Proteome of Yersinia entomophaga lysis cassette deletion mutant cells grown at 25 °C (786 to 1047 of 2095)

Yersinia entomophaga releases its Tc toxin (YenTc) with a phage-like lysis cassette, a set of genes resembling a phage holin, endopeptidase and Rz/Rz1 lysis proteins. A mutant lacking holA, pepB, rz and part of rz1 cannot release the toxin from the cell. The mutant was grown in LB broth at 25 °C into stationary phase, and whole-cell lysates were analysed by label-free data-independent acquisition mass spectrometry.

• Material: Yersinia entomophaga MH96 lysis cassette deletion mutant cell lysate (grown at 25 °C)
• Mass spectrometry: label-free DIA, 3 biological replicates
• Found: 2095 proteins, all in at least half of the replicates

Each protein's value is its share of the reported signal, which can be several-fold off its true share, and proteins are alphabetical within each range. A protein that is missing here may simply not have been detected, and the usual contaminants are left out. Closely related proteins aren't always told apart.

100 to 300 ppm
aguA; apt; arnB; arnT; aroB; aroC; azoR; bioD; btuB; cdd; cmoB; cysE; erpA.
fmt; fruK; ftsE; fumC; gltB; guaC; hemC; ilvA; ispF; kdsB; ksgA; leuO; lipA.
lpxC; mdoG; menA; metE; metJ; metL; mnmA; mraZ; mrcA; mukE; murC; murE; murG.
murQ; nadE; nudF; orn; panD; pcnB; pepT; PL78_00030; PL78_00715; PL78_00755; PL78_00805; PL78_00995; PL78_01255.
PL78_01385; PL78_01730; PL78_02075; PL78_02220; PL78_02270; PL78_02715; PL78_03245; PL78_03260; PL78_03330; PL78_03650; PL78_04315; PL78_04430; PL78_04670.
PL78_05285; PL78_05930; PL78_07095; PL78_07395; PL78_07705; PL78_07710; PL78_07905; PL78_09040; PL78_09475; PL78_09595; PL78_09775; PL78_10505; PL78_10535.
PL78_10740; PL78_11130; PL78_11755; PL78_11985; PL78_12195; PL78_12215; PL78_12935; PL78_12940; PL78_13165; PL78_13260; PL78_13600; PL78_13640; PL78_13660.
PL78_14185; PL78_14885; PL78_15230; PL78_15480; PL78_15945; PL78_16175; PL78_16515; PL78_16645; PL78_17125; PL78_17165; PL78_17215; PL78_17935; PL78_18145.
PL78_18170; PL78_18220; PL78_18985; PL78_19015; pmbA; pth; purH; purU; pyrF; queA; rcsB; rhlE; RHS2 (RHS2).
rlmB; rnd; rseB; rsmH; speD; sstT; sufA; tolQ; trpF; wecB; zntA.

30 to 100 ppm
argE; aroE; copA; crl; cutC; cysB; cysI; cysJ; dbpA; dppF; dxr; fadI; fdhE; ftsA; ftsP; gabD; glnP; glpB; glpG; gmk; gppA; gpsA; helD; hisA; hisF; hisG; kdpB; leuB; lexA; lpoA.
lpxA; lpxM; minC; mraY; nagB; napA; obgE; parE; pdxA; pdxB; PL78_00700; PL78_00865; PL78_00985; PL78_01195; PL78_01590; PL78_01800; PL78_01885; PL78_01940; PL78_02055; PL78_02185; PL78_02200; PL78_02430; PL78_02505; PL78_02640; PL78_03180; PL78_03950; PL78_04280; PL78_04320; PL78_04325; PL78_04520.
PL78_04650; PL78_04820; PL78_04845; PL78_04985; PL78_05565; PL78_05855; PL78_06525; PL78_07105; PL78_07855; PL78_07865; PL78_07885; PL78_08075; PL78_08260; PL78_08480; PL78_09560; PL78_09745; PL78_10320; PL78_10485; PL78_10540; PL78_10585; PL78_10645; PL78_10840; PL78_10930; PL78_11525; PL78_11560; PL78_11885; PL78_12165; PL78_12915; PL78_12995; PL78_13440.
PL78_13445; PL78_13935; PL78_15375; PL78_15525; PL78_15610; PL78_15710; PL78_15995; PL78_16355; PL78_16360; PL78_16670; PL78_16710; PL78_16800; PL78_17505; PL78_17990; PL78_18205; PL78_18240; PL78_18880; plsB; ppnK; proB; purD; purE; purF; purR; pyrD; pyrI; rapZ; rbsK; rimP; rlpA.
rluD; sctC; thiI; thyA; trmE; trmJ; trpB; truB; truD; tsaD; ubiB; uup; uvrA; wzzE.